# C-type lectin domain family 4, member a1 (Clec4a1) in Mus musculus [Q80UI7]

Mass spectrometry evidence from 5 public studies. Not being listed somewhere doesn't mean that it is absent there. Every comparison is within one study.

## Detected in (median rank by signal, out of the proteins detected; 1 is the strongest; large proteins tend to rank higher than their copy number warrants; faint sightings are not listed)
  splenic red pulp macrophages; rank 2400 of 6400 (1 study)
  peritoneal macrophages; rank 4200 of 6800 (1 study)
  spleen; rank 5000 of 8300 (1 study)

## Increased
  LPS (10 ng/ml, 24 h) vs untreated — bone marrow-derived macrophages differentiated in vitro with M-CSF from C57BL/6J mice — 2.5-fold (n=4)
  liver-specific Uox knockout vs control — kidney of mice with hepatocyte-specific Uox deletion and control mice — quantified only in Uox cko (n=6)

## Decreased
  CCDC134 knockout vs control sgRen — Hoxb8-immortalized myeloid progenitors from C57BL/6 mice differentiated into macrophages in culture — 2.4-fold (n=4)